Leishmania donovani LDBPK_320270 (Protein kinase, putative) [E9BND2]

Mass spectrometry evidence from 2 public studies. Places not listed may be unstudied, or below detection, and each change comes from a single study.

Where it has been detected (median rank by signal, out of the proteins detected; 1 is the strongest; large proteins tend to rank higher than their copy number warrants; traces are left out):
* axenic amastigotes | rank 1300 of 2500 (1 study)
* cultured cells | rank 3100 of 5800 (2 studies, 2300 to 3800)

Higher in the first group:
* 48 h putrescine starvation vs putrescine-supplemented 0 h, in Leishmania donovani ornithine decarboxylase deletion (del-odc) promastigotes: 1.4× (n=3)